ERD2 ER lumen protein-retaining receptor in Saccharomyces cerevisiae

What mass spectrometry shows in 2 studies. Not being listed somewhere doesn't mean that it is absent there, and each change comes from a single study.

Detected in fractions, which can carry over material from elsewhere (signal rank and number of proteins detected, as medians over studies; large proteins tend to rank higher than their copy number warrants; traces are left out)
* cultured cells, ER membranes, Elo3 immunoisolation	no. 360 of 2100 (1 study)
* cultured cells, ER membranes, Rtn1 immunoisolation	no. 430 of 2300 (1 study)
* cultured cells, carbonate-washed membranes	no. 740 of 2900 (1 study)

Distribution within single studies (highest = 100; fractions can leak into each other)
* fractions of cultured cells: ER membranes, Rtn1 immunoisolation 100, carbonate-washed membranes 63, crude membranes 28, whole 8

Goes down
* Saccharomyces cerevisiae cells | 30 min recovery vs YPE growth, wild type | 1.7-fold (n=3)

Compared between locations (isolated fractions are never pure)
* Saccharomyces cerevisiae cells expressing Elo3 bait grown in SCD complete medium | Elo3-isolated ER membranes vs whole cell lysate | 22-fold higher (n=3)
* Saccharomyces cerevisiae cells expressing Rtn1 bait grown in SCD complete medium | Rtn1-isolated ER membranes vs whole cell lysate | 24-fold higher (n=3)